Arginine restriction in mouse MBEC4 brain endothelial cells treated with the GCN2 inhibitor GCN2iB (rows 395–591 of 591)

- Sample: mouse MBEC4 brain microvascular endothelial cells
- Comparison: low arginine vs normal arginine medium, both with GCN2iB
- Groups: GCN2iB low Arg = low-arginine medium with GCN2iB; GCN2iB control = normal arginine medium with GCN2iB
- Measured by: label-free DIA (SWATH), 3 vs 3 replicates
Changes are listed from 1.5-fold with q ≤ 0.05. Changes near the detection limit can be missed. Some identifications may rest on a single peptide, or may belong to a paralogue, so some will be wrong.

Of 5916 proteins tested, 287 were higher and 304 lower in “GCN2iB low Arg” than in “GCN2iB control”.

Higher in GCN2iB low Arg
Glrx3: 1.6×, 3/3 agree; Med4: 1.6×, 3/3 agree; Utp15: 1.6×, 3/3 agree; Pyroxd1: 1.6×, 2/2 agree; Ttc39b: 1.6×, 3/3 agree; Pdcd11: 1.6×, 3/3 agree; Rcl1: 1.6×, 3/3 agree; Hnrnpab: 1.6×, 3/3 agree.
Mphosph10: 1.6×, 3/3 agree; Nol10: 1.6×, 3/3 agree; Foxo3: 1.6×, 3/3 agree; Drg1: 1.6×, 3/3 agree; Rrp9: 1.6×, 3/3 agree; Kpna2: 1.6×, 3/3 agree; Polr1b: 1.6×, 3/3 agree; Zwint: 1.6×, 3/3 agree.
Noc4l: 1.6×, 3/3 agree; Prr11: 1.6×, 3/3 agree; Polr1f: 1.6×, 3/3 agree; Gnl3: 1.6×, 3/3 agree; Krit1: 1.6×, 3/3 agree; Sass6: 1.6×, 3/3 agree; Mybbp1a: 1.6×, 3/3 agree; Srpk1: 1.6×, 3/3 agree.
Cnbp: 1.6×, 3/3 agree; Bicd2: 1.6×, 3/3 agree; Adat2: 1.6×, 3/3 agree; Pdlim5: 1.6×, 3/3 agree; Tagln2: 1.6×, 3/3 agree; Mettl1: 1.6×, 3/3 agree; Timm9: 1.6×, 3/3 agree; Kif18b: 1.5×, 3/3 agree.
Pdlim7: 1.5×, 3/3 agree; Gprc5a: 1.5×, 3/3 agree; Rnf126: 1.5×, 3/3 agree; Ddx52: 1.5×, 3/3 agree; Atxn2l: 1.5×, 3/3 agree; Polr1g: 1.5×, 3/3 agree; Bccip: 1.5×, 3/3 agree; Rps19bp1: 1.5×, 3/3 agree.
Ahnak: 1.5×, 3/3 agree; Fcf1: 1.5×, 3/3 agree; Ssna1: 1.5×, 3/3 agree; Chchd4: 1.5×, 3/3 agree; Zc3h11a: 1.5×, 3/3 agree; Kif22: 1.5×, 3/3 agree; Znf622: 1.5×, 3/3 agree; Impdh1: 1.5×, 3/3 agree.
Srm: 1.5×, 3/3 agree; Ajuba: 1.5×, 3/3 agree; Polr1a: 1.5×, 3/3 agree; Nsun2: 1.5×, 3/3 agree; Pak1ip1: 1.5×, 3/3 agree; H1-2: 1.5×, 3/3 agree; Npm1: 1.5×, 3/3 agree; Dph5: 1.5×, 3/3 agree.
Ebna1bp2: 1.5×, 3/3 agree; Rasa3: 1.5×, 3/3 agree; Tma16: 1.5×, 3/3 agree; Lrrc8c: 1.5×, 3/3 agree; Smarce1: 1.5×, 3/3 agree; Cit: 1.5×, 3/3 agree; Iap: 1.5×, 3/3 agree; Mical2: 1.5×, 3/3 agree.
Abcb1b: 1.5×, 3/3 agree; Flnc: 1.5×, 3/3 agree; Dzip3: 1.5×, 3/3 agree; Vkorc1l1: 1.5×, 3/3 agree; Aatf: 1.5×, 3/3 agree; Raph1: 1.5×, 3/3 agree; Ankrd50: 1.5×, 3/3 agree; Tpst2: 1.5×, 3/3 agree.
Hint1: 1.5×, 3/3 agree; Itga11: 1.5×, 2/2 agree; Tmem120a: 1.5×, 3/3 agree; Csnk1e: 1.5×, 3/3 agree; Tle3: 1.5×, 3/3 agree; Cd81: 1.5×, 3/3 agree; Csrp2: 1.5×, 3/3 agree; Tex30: 1.5×, 3/3 agree.
Amotl2: 1.5×, 3/3 agree; Srprb: 1.5×, 3/3 agree; Czib: 1.5×, 3/3 agree; Pvr: 1.5×, 3/3 agree; Larp1b: 1.5×, 3/3 agree; Ppid: 1.5×, 3/3 agree; Ppp1r14b: 1.5×, 3/3 agree; Nip7: 1.5×, 3/3 agree.
Vezf1: 1.5×, 3/3 agree; Smtn: 1.5×, 3/3 agree; Nop2: 1.5×, 3/3 agree.

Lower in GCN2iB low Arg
Naglu: 1.6×, 3/3 agree; Fas: 1.6×, 3/3 agree; Uqcc4: 1.6×, 3/3 agree; Prkra: 1.6×, 3/3 agree; Cmc2: 1.6×, 3/3 agree; Asah1: 1.6×, 3/3 agree; Smpd1: 1.6×, 3/3 agree; Agl: 1.6×, 3/3 agree; Coro1b: 1.6×, 3/3 agree; H2-K1: 1.6×, 3/3 agree; Glul: 1.6×, 3/3 agree; Dennd2b: 1.6×, 3/3 agree; Lias: 1.6×, 3/3 agree; Atg2a: 1.6×, 3/3 agree; Gatd3: 1.6×, 3/3 agree; Gstm4/Gstm2: 1.6×, 3/3 agree; Cep97: 1.6×, 2/2 agree; Pomgnt1: 1.6×, 3/3 agree; Myl6b: 1.6×, 3/3 agree; Trex1: 1.6×, 3/3 agree; Nphp1: 1.6×, 2/2 agree; Fanca: 1.6×, 3/3 agree; Tmem39b: 1.6×, 2/2 agree; Mtfr1l: 1.6×, 3/3 agree; Slc38a10: 1.6×, 3/3 agree; Bckdha: 1.6×, 3/3 agree; Kbtbd4: 1.6×, 2/2 agree.
Macrod1: 1.6×, 3/3 agree; Mrpl55: 1.6×, 3/3 agree; Plod1: 1.6×, 3/3 agree; Casp9: 1.6×, 3/3 agree; Alx4: 1.6×, 3/3 agree; Erbin: 1.6×, 3/3 agree; Fam104a: 1.6×, 3/3 agree; Rabl2: 1.6×, 3/3 agree; Nsd3: 1.6×, 3/3 agree; Atad5: 1.6×, 3/3 agree; Metap1d: 1.6×, 3/3 agree; Epm2aip1: 1.6×, 3/3 agree; Poldip2: 1.5×, 3/3 agree; Rbl1: 1.5×, 3/3 agree; Bckdhb: 1.5×, 3/3 agree; Wdfy3: 1.5×, 3/3 agree; Ikbip: 1.5×, 3/3 agree; Sppl2a: 1.5×, 2/2 agree; Fbxw8: 1.5×, 3/3 agree; Jup: 1.5×, 3/3 agree; Eral1: 1.5×, 3/3 agree; Add1: 1.5×, 3/3 agree; Cdc45: 1.5×, 3/3 agree; Tmem119: 1.5×, 3/3 agree; Nfkb2: 1.5×, 3/3 agree; Lipe: 1.5×, 3/3 agree; Wdcp: 1.5×, 3/3 agree.
Cyp51a1: 1.5×, 3/3 agree; Wipf2: 1.5×, 3/3 agree; Iqgap3: 1.5×, 3/3 agree; Mrps33: 1.5×, 3/3 agree; Bet1: 1.5×, 3/3 agree; Gnpat: 1.5×, 3/3 agree; Npr2: 1.5×, 3/3 agree; Vrk3: 1.5×, 3/3 agree; Kdm1b: 1.5×, 3/3 agree; H2-T23: 1.5×, 3/3 agree; Mov10: 1.5×, 3/3 agree; Trim26: 1.5×, 2/2 agree; Srd5a3: 1.5×, 3/3 agree; Pdk3: 1.5×, 3/3 agree; Ndufb3: 1.5×, 3/3 agree; Lrrc58: 1.5×, 3/3 agree; Ivd: 1.5×, 3/3 agree; Grcc10: 1.5×, 3/3 agree; Irgq: 1.5×, 3/3 agree; Sorbs3: 1.5×, 3/3 agree; Dhrs1: 1.5×, 3/3 agree; Fbxo2: 1.5×, 3/3 agree; Hid1: 1.5×, 3/3 agree; Arb2a: 1.5×, 3/3 agree; Iftap: 1.5×, 3/3 agree; Glb1: 1.5×, 3/3 agree; Pkn1: 1.5×, 3/3 agree.
Ctsa: 1.5×, 3/3 agree; Nucb1: 1.5×, 3/3 agree; Dap3: 1.5×, 3/3 agree; Gns: 1.5×, 3/3 agree; Znf771: 1.5×, 3/3 agree; Cpt1a: 1.5×, 3/3 agree; Kcnab2: 1.5×, 3/3 agree; Creg1: 1.5×, 3/3 agree; Arl2: 1.5×, 3/3 agree; Ptprj: 1.5×, 3/3 agree; Srpk2: 1.5×, 3/3 agree; Golim4: 1.5×, 3/3 agree; Yipf3: 1.5×, 3/3 agree; Stat2: 1.5×, 3/3 agree; Rpl22l1: 1.5×, 3/3 agree; Mpp2: 1.5×, 3/3 agree; Sirt4: 1.5×, 3/3 agree; Hoxa5: 1.5×, 3/3 agree; Plgrkt: 1.5×, 3/3 agree; Cdk13: 1.5×, 3/3 agree; Nt5c: 1.5×, 3/3 agree; Scrn2: 1.5×, 3/3 agree; Bphl: 1.5×, 3/3 agree; Hs1bp3: 1.5×, 3/3 agree; S100a13: 1.5×, 3/3 agree.